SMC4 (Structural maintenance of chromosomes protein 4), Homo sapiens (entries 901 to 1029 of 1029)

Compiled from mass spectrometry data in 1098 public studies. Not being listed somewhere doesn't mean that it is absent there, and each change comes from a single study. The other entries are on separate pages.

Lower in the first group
- hypoxia vs normoxia, both at pH 6.4 — human SW1222 colorectal cancer cells — 1.6-fold (n=3)
- day 60 vs day 40 — intact dorsal forebrain-enriched telencephalic organoids grown from human H9 embryonic stem cells — 1.3-fold (n=3)
- day 90 vs day 60 — intact dorsal forebrain-enriched telencephalic organoids grown from human H9 embryonic stem cells — 1.4-fold (n=3)
- PMA-differentiated M0 macrophages vs undifferentiated THP-1 monocytes — PMA-differentiated human THP-1 macrophages vs human THP-1 cells — 6.9-fold (n=3)
- TBXT-inhibiting DARPin D4 vs control DARPin E3_5, both with non-targeting sgRNA — human UM-Chor1 chordoma cells expressing Cas9 — 2.1-fold (n=3)
- TBXT-inhibiting DARPin D4 vs control DARPin E3_5, both with IGFBP3 knockout — human UM-Chor1 chordoma cells expressing Cas9 — 2-fold (n=3)
- TA shRNA knockdown vs no knockdown, both with doxycycline for 9 days — human WaGa Merkel cell carcinoma cells — 7.8-fold (n=3)
- TA shRNA knockdown vs wild type (10 days) — human WaGa Merkel cell carcinoma cells — 4.7-fold (n=3)
- etoposide-resistant WERI-ETOR vs parental WERI-RB1 — human WERI-RB1 retinoblastoma cells — 1.6-fold (n=5)
- aging vs control — human WI-38 fibroblast cells — 6.9-fold

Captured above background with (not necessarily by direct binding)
- LncPTEN1 RNA pull-down vs control pull-down — RNA pull-downs from human A549 lung cancer cell lysates — 2.7-fold (n=3)
- Sid bait pull-down vs resin without bait, untreated cells — Sid-bait resin pull-downs from human cultured cells — quantified only in untreated, Sid (n=3)
- Sid bait pull-down vs resin without bait, monensin-treated cells — Sid-bait resin pull-downs from human cultured cells — quantified only in monensin, Sid (n=3)
- 45S rRNA FISH+ labeling vs control — streptavidin pull-downs of biotinylated proteins from fixed human cultured cells — 2.9-fold (n=3)
- ADAR1 p150 EAA mutant bait vs GFP control bait, no interferon — tagged-bait pull-downs from human Flp-In T-REx 293 cells — 4.4-fold (n=3)
- wild-type Sec61b pull-down with ER stress-inducing drug vs control pull-down — Sec61b pull-downs from human HEK293 cells — 3.1-fold (n=2)
- One-STrEP-LGP2 pull-down vs One-STrEP-Cherry pull-down — Strep-tag pull-downs from human HEK293 cells — quantified only in LGP2 bait (n=3)
- wild-type iRhom2-3xHA pull-down vs GFP control — anti-HA immunoprecipitates from human HEK293 cells stably expressing GFP or HA-tagged mouse iRhom2 — quantified only in wild-type iRhom2 (n=3)
- FLAG-POLR3B wild type pull-down vs empty FLAG vector, both with riluzole — anti-FLAG pull-downs from human HEK293 cells transfected with FLAG-tagged constructs — quantified only in WT riluzole (n=3)
- FLAG-POLR3B R103H pull-down vs empty FLAG vector, both with riluzole — anti-FLAG pull-downs from human HEK293 cells transfected with FLAG-tagged constructs — quantified only in R103H riluzole (n=3)
- FAME immunoprecipitation vs negative control immunoprecipitation — immunoprecipitates from human HEK293 cells expressing mouse FAME — 9.4-fold (n=6)
- GFP-MGF360-21R pull-down vs GFP alone — anti-GFP pull-downs from human HEK293 cells infected with ASFV — 2.2-fold (n=3)
- eGFP-FAN1 pull-down vs parental cells without GFP-FAN1 — GFP-Trap pull-downs from nuclear-enriched extracts of human HEK293 Flp-In T-REx cells — 7.9-fold (n=4)
- CPOX-HA pull-down vs mock — anti-HA pull-downs from human HEK293 cells — 22-fold (n=4)
- Myc-BirA*-PARP-7 proximity labeling vs GFP-PARP-7 control — NeutrAvidin pull-downs of biotinylated proteins from human HEK293T cells overexpressing PARP-7 fusion proteins — quantified only in BirA*-PARP-7 (n=2)
- ZBTB11-GFP pull-down vs GFP alone — anti-GFP chromatin pull-downs from human HEK293T cells with doxycycline-induced GFP-tagged protein — quantified only in ZBTB11-GFP (n=2)
- ZBTB7A-GFP pull-down vs GFP alone — anti-GFP chromatin pull-downs from human HEK293T cells with doxycycline-induced GFP-tagged protein — quantified only in ZBTB7A-GFP (n=2)
- APEX2-SEC13 vs APEX2 alone, in parental cells — human 293T cells expressing APEX2 alone or APEX2-tagged ER exit site components — 2.4-fold (n=4)
- APEX2-SEC12 vs APEX2 alone, in TECPR2 mutant cells — human 293T cells expressing APEX2 alone or APEX2-tagged ER exit site components — 5-fold (n=4)
- APEX2-SEC13 vs APEX2 alone, in TECPR2 mutant cells — human 293T cells expressing APEX2 alone or APEX2-tagged ER exit site components — 5.9-fold (n=4)
- APEX2-SEC16A vs APEX2 alone, in TECPR2 mutant cells — human 293T cells expressing APEX2 alone or APEX2-tagged ER exit site components — 5.5-fold (n=4); this study has 4 more such comparisons
- FAM134C homodimer pull-down vs Venus fragments alone — anti-GFP pull-downs from human HEK293T cells transiently expressing split-Venus fragments — 2-fold (n=3)
- SFB-FAM134B pull-down vs SFB-empty pull-down, both with non-targeting siRNA — pull-downs of SFB-tagged proteins from human HEK293T cells — 3.2-fold (n=3)
- nucleosome pull-down vs empty beads — streptavidin-bead pull-downs from human HEK293T cell lysate — 9.7-fold (n=3)
- HA-NS1 (F103/M106, G184) pull-down vs untransfected control — anti-HA pull-downs from human HEK293T cells — 3.8-fold (n=4)
- full-length HA-NS1 (PR8, S103/I106, G184) pull-down vs untransfected control — anti-HA pull-downs from human HEK293T cells — 2.8-fold (n=4)
- FLAG-TRAF7 WD40 pull-down vs empty FLAG vector, with Tri1 1-128-Strep co-expressed — anti-FLAG pull-downs from human HEK293T cells co-expressing Tri1 residues 1-128-Strep — 3.6-fold (n=3)
- Flag-p62 pull-down vs empty vector pull-down — anti-Flag pull-downs from human HEK293T cells — 12-fold (n=3)
- TOMM22-FLAG pull-down vs empty vector pull-down — anti-FLAG pull-downs from mitochondria of human HEK293T cells — 2.6-fold (n=4)
- TOMM22-FLAG pull-down vs empty vector pull-down, both after tBu-PhoX crosslinking — anti-FLAG pull-downs from mitochondria of human HEK293T cells — quantified only in TOMM22-FLAG crosslinked (n=5)
- MCP-VP16x2-BEL1 pull-down vs unfused MCP pull-down — anti-FLAG pull-downs from human HEK293T cells expressing dCas9 and a CXCR4-targeting gRNA — quantified only in VP16x2-BEL1 (n=4)
- BBS4-GFP pull-down vs GFP alone — anti-GFP pull-downs from human HEK293T cells transfected with GFP constructs — quantified only in BBS4 bait (n=4)
- BBS6-GFP pull-down vs GFP alone — anti-GFP pull-downs from human HEK293T cells transfected with GFP constructs — quantified only in BBS6 bait (n=4)
- D-DAM21 pull-down vs L-DAM21 pull-down — streptavidin pull-downs with biotinylated monobodies from human K562 cell lysate — 2.2-fold (n=3)
- TRIM24 pull-down vs IgG — RIME pull-downs from human MCF-7 cells — 2.3-fold (n=4)
- GFP-PRICKLE1 pull-down vs GFP alone — anti-GFP pull-downs from human MDA-MB-231 breast cancer cells stably expressing GFP or GFP-PRICKLE1 — quantified only in GFP-PRICKLE1 (n=2)
- NDP52 IP vs control IP, both irradiated — human Group 3 medulloblastoma cells — 2.3-fold (n=3)
- miniTurbo-mCherry-p62 proximity labelling vs mCherry-p62 without miniTurbo — streptavidin pull-downs of biotinylated proteins from human RPE1 cells stably expressing mCherry-p62 — 3.1-fold (n=4)
- SLAP-Flag pull-down vs control pull-down — anti-Flag pull-downs from human SW620 colorectal cancer cells — 3.3-fold (n=3)
- CDK11 pull-down vs rabbit IgG, OTS964-treated cells — pull-downs from nuclear and chromatin lysates of human THP-1 cells — quantified only in CDK11 OTS964 (n=3)
- MCL1 pull-down vs control IgG, in control siRNA cells — immunoprecipitates from human U2OS cells — quantified only in MCL1 IP, control siRNA (n=3)
- MCL1 pull-down vs control IgG, in HUWE1 siRNA cells — immunoprecipitates from human U2OS cells — quantified only in MCL1 IP, HUWE1 knockdown (n=3)
- surface-biotinylated capture vs control capture, normoxia — streptavidin pull-downs from human U87MG glioma cells — 13-fold (n=3)
- surface-biotinylated capture vs control capture, hypoxia — streptavidin pull-downs from human U87MG glioma cells — 4.1-fold (n=3)
- endocytosed biotinylated capture vs control capture, normoxia — streptavidin pull-downs from human U87MG glioma cells — 7.5-fold (n=3)
- endocytosed biotinylated capture vs control capture, hypoxia — streptavidin pull-downs from human U87MG glioma cells — 3-fold (n=3)

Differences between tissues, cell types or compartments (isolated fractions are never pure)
- cancer-associated fibroblasts vs cancer cell lines — Homo sapiens — 1.8-fold lower (n=3)
- cortical plate vs ventricular zone — microdissected layers of human developing neocortex — 21-fold lower (n=4, technical repeats)
- supermeres vs extracellular vesicle pellet, 2D culture — conditioned medium of human DiFi colorectal cancer cells — quantified only in EV pellet 2D (n=3)
- foreskin fibroblasts vs H9 embryonic stem cells — Homo sapiens — 1.4-fold lower (n=3)
- foreskin fibroblasts vs HS980 embryonic stem cells — Homo sapiens — 1.4-fold lower (n=3)
- immortalized HCMEC/D3 cells vs primary HBMVEC — Homo sapiens — 2.1-fold higher (n=3)
- HCT116 vs HCT15 cells, both with BSA vehicle — Homo sapiens — 1.7-fold lower (n=6)
- nuclear fraction vs cytoplasmic fraction — Homo sapiens HEK293F cells — 1.9-fold higher (n=4)
- microsomes vs cell lysate — human HEK293T cells expressing cleavable epitope-tagged REEP5 — 1.3-fold lower (n=3)
- hepatic stellate cells vs hepatocytes — Homo sapiens — 4.9-fold higher (n=3)
- HepG2 cells vs PH5CH hepatocytes — Homo sapiens — 4.1-fold lower (n=3)
- HLE cells vs PH5CH hepatocytes — Homo sapiens — 1.7-fold lower (n=3)
- Huh-7 Lunet hepatoma cells vs HEK293 cells — Homo sapiens — 1.5-fold lower (n=4)
- HUVECs vs iPSCs — Homo sapiens — 5.1-fold lower (n=3)
- liver sinusoidal endothelial cells vs hepatocytes — Homo sapiens — 30-fold higher (n=3)
- low-density vs normal-density neutrophils, both from G-CSF-treated donors — Homo sapiens — 4.2-fold higher (n=6)
- MCF-7 vs HEK293 cells — Homo sapiens — 2.2-fold lower (n=3)
- MoVes vs small EVs — extracellular vesicles from human MDA-MB-231 breast cancer cells — 2-fold lower (n=3)
- hSYN1::dTomato+ neurons vs SOX2::EGFP+ progenitors at day 40 — Homo sapiens — 3.7-fold lower (n=3)
- hSYN1::dTomato+ neurons vs SOX2::EGFP+ progenitors at day 60 — Homo sapiens — 3.1-fold lower (n=3)
- hSYN1::dTomato+ neurons vs SOX2::EGFP+ progenitors at day 90 — Homo sapiens — 3.2-fold lower (n=3)
- hSYN1::dTomato+ neurons vs SOX2::EGFP+ progenitors at day 120 — Homo sapiens — 3.9-fold lower (n=3)
- small membrane-bound remnants vs cell lysate — human SW620 colorectal cancer cells — quantified only in SW620 lysate (n=3)
- extracellular vesicles vs whole cell lysate — Homo sapiens trophectoderm stem cells — 2.8-fold lower (n=6)

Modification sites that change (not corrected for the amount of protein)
- K106 acetylation (Q9NTJ3): HDAC3 knockout with catalytically inactive HDAC3 vs wild type — human HAP1 cells — 1.3-fold lower (n=3)
- K268 acetylation (Q9NTJ3): HDAC3 knockout with catalytically inactive HDAC3 vs wild type — human HAP1 cells — 1.4-fold lower (n=3)
- K295 acetylation (Q9NTJ3): HDAC3 knockout with catalytically inactive HDAC3 vs wild type — human HAP1 cells — 1.5-fold lower (n=3)
- K343 acetylation (Q9NTJ3): HDAC3 knockout with catalytically inactive HDAC3 vs wild type — human HAP1 cells — 1.4-fold lower (n=3)
- K424 acetylation (Q9NTJ3): HDAC3 knockout with catalytically inactive HDAC3 vs wild type — human HAP1 cells — 1.4-fold lower (n=3)
- K607 acetylation (Q9NTJ3): HDAC3 knockout with catalytically inactive HDAC3 vs wild type — human HAP1 cells — 1.7-fold lower (n=3)
- K876 acetylation (Q9NTJ3): HDAC3 knockout with catalytically inactive HDAC3 vs wild type — human HAP1 cells — 1.7-fold lower (n=3)
- K885 acetylation (Q9NTJ3): HDAC3 knockout with catalytically inactive HDAC3 vs wild type — human HAP1 cells — 1.7-fold lower (n=3)
- K905 acetylation (Q9NTJ3): HDAC3 knockout with catalytically inactive HDAC3 vs wild type — human HAP1 cells — 1.8-fold lower (n=3)
- K99 acetylation (Q9NTJ3): HDAC3 knockout with catalytically inactive HDAC3 vs wild type — human HAP1 cells — 1.5-fold lower (n=3)
- S1056 phosphorylation (Q9NTJ3): 10 µM L41 (72 h) vs untreated — human U251 glioblastoma cells — 1.8-fold higher (n=4)
- S1056 phosphorylation (Q9NTJ3): 10 µM ALGERNON (72 h) vs untreated — human U251 glioblastoma cells — 2.3-fold higher (n=4)
- S22 phosphorylation (Q9NTJ3): CT45 siRNA vs control siRNA, untreated — human 59M ovarian cancer cells — 2.9-fold higher (n=4)
- S22 phosphorylation (Q9NTJ3): 30 min anti-IgM stimulation vs unstimulated, both with DMSO solvent — human BL-2 Burkitt lymphoma cells — 1.4-fold higher (n=2)
- S22 phosphorylation (Q9NTJ3): MRTX1257 (72 h) vs DMSO — human NCI-H358 lung cancer cells — 1.5-fold lower (n=4)
- S22 phosphorylation (Q9NTJ3): Salmonella infection (30 min) vs uninfected — human HCT116 cells — 1.8-fold lower (n=3)
- S22 phosphorylation (Q9NTJ3): Salmonella infection (2 h) vs uninfected — human HCT116 cells — 2-fold lower (n=3)
- S22 phosphorylation (Q9NTJ3): DYRK1A(WT)-SFB overexpression vs parental — human RPE-1 retinal pigment epithelial cells — 2.1-fold lower (n=4)
- S22 phosphorylation (Q9NTJ3): kinase-dead DYRK1A(K188R)-SFB vs wild-type DYRK1A-SFB overexpression — human RPE-1 retinal pigment epithelial cells — 2.9-fold higher (n=4)
- S22 phosphorylation (Q9NTJ3): longdaysin (10 µM, 48 h) vs DMSO — human U2OS cells — 1.5-fold higher (n=3)
- S22 phosphorylation (Q9NTJ3): ETC-159 (56 h) vs vehicle — orthotopic xenograft tumours of human HPAF-II pancreatic cancer cells in NSG mice — 2.1-fold lower (n=5)
- S27 phosphorylation (Q9NTJ3): CT45 siRNA vs control siRNA, untreated — human 59M ovarian cancer cells — 4.4-fold higher (n=4)
- S27 phosphorylation (Q9NTJ3): 10% serum (10 min) vs untreated — human DLD-1 cells — 2-fold lower (n=4)
- S27 phosphorylation (Q9NTJ3): MRTX1257 (72 h) vs DMSO — human NCI-H358 lung cancer cells — 1.4-fold lower (n=4)
- S27 phosphorylation (Q9NTJ3): cisplatin for 24 h vs untreated, V5 control cells — human OVCAR5 ovarian cancer cells — 3.6-fold higher (n=4)
- S27 phosphorylation (Q9NTJ3): cisplatin for 24 h vs untreated, V5-CT45 cells — human OVCAR5 ovarian cancer cells — 2.8-fold higher (n=4)
- S27 phosphorylation (Q9NTJ3): DYRK1A(WT)-SFB overexpression vs parental — human RPE-1 retinal pigment epithelial cells — 2.1-fold lower (n=4)
- S27 phosphorylation (Q9NTJ3): kinase-dead DYRK1A(K188R)-SFB vs wild-type DYRK1A-SFB overexpression — human RPE-1 retinal pigment epithelial cells — 3.1-fold higher (n=4)
- S27 phosphorylation (Q9NTJ3): 2 µM rosiglitazone vs solvent control — differentiated human SGBS adipocytes at day 12 — 2.2-fold lower (n=4)
- S28 phosphorylation (Q9NTJ3): MRTX1257 (72 h) vs DMSO — human NCI-H358 lung cancer cells — 1.7-fold lower (n=4)
- S28 phosphorylation (Q9NTJ3): 10% serum (10 min) vs untreated — human ML-1 cells — 1.5-fold higher (n=4)
- S28 phosphorylation (Q9NTJ3): DYRK1A(WT)-SFB overexpression vs parental — human RPE-1 retinal pigment epithelial cells — 2-fold lower (n=4)
- S28 phosphorylation (Q9NTJ3): kinase-dead DYRK1A(K188R)-SFB vs wild-type DYRK1A-SFB overexpression — human RPE-1 retinal pigment epithelial cells — 2.4-fold higher (n=4)
- S28 phosphorylation (Q9NTJ3): 2 µM rosiglitazone vs solvent control — differentiated human SGBS adipocytes at day 12 — 3.2-fold lower (n=4)
- S28 phosphorylation (Q9NTJ3): MRTX1257 (72 h) vs DMSO — human SW837 colorectal cancer cells — 1.5-fold lower (n=4)
- S41 phosphorylation (Q9NTJ3): CT45 siRNA vs control siRNA, carboplatin — human 59M ovarian cancer cells — 1.9-fold higher (n=4)
- S41 phosphorylation (Q9NTJ3): MRTX1257 (72 h) vs DMSO — human NCI-H358 lung cancer cells — 2.1-fold lower (n=4)
- S41 phosphorylation (Q9NTJ3): DYRK1A(WT)-SFB overexpression vs parental — human RPE-1 retinal pigment epithelial cells — 1.8-fold lower (n=4)
- S41 phosphorylation (Q9NTJ3): kinase-dead DYRK1A(K188R)-SFB vs wild-type DYRK1A-SFB overexpression — human RPE-1 retinal pigment epithelial cells — 1.4-fold higher (n=4)
- S41 phosphorylation (Q9NTJ3): 4 days vs 0 min of differentiation — human pluripotent stem cells differentiating into cerebral organoids — 1.4-fold higher (n=4)
- S41 phosphorylation (Q9NTJ3): MRTX1257 (72 h) vs DMSO — human SW837 colorectal cancer cells — 1.6-fold lower (n=4)
- S41 phosphorylation (Q9NTJ3): longdaysin (10 µM, 48 h) vs DMSO — human U2OS cells — 1.5-fold lower (n=3)
- S41 phosphorylation (Q9NTJ3): ETC-159 (56 h) vs vehicle — orthotopic xenograft tumours of human HPAF-II pancreatic cancer cells in NSG mice — 2.3-fold lower (n=5)
- S50 phosphorylation (Q9NTJ3): DYRK1A(WT)-SFB overexpression vs parental — human RPE-1 retinal pigment epithelial cells — 2.3-fold lower (n=4)
- S50 phosphorylation (Q9NTJ3): kinase-dead DYRK1A(K188R)-SFB vs wild-type DYRK1A-SFB overexpression — human RPE-1 retinal pigment epithelial cells — 2.2-fold higher (n=4)
- T44 phosphorylation (Q9NTJ3): DYRK1B-SFB overexpression (doxycycline, 36 h) vs DYRK1B control line — human RPE1 epithelial cells — 1.3-fold higher (n=2)
- T44 phosphorylation (Q9NTJ3): DYRK1A(WT)-SFB overexpression vs parental — human RPE-1 retinal pigment epithelial cells — 4-fold lower (n=4)
- T44 phosphorylation (Q9NTJ3): kinase-dead DYRK1A(K188R)-SFB vs wild-type DYRK1A-SFB overexpression — human RPE-1 retinal pigment epithelial cells — 3.5-fold higher (n=4)
- Y175 phosphorylation (Q9NTJ3): 30 min anti-IgM stimulation vs unstimulated, both with DMSO solvent — human BL-2 Burkitt lymphoma cells — 1.8-fold higher (n=2)